Rattus norvegicus Pak1ip1, PAK1 interacting protein 1

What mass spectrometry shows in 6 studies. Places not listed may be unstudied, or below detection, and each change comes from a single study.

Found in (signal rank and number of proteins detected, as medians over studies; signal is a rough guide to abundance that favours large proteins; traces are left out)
* heart primordium [#2400 of 7200 (1 study)]
* primitive heart tube [#3000 of 7100 (1 study)]
* thymus [#2600 of 3800 (1 study)]
* bone marrow mesenchymal stromal cells [#4100 of 7300 (1 study)]
* NR8383 cells [#4000 of 6000 (1 study)]

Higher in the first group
* colonic epithelial cells isolated from male Wistar Munich rats; bile acid diet (1% w/w, 10 days) vs control diet: 1.3× (n=5)
* membrane-enriched fraction of rat L6 myoblast cell line differentiated into myotubes; 3 days of differentiation vs undifferentiated myoblasts: 1.5× (n=3)
* membrane-enriched fraction of rat L6 myoblast cell line differentiated into myotubes; 7-day myotubes vs undifferentiated myoblasts: 1.7× (n=3)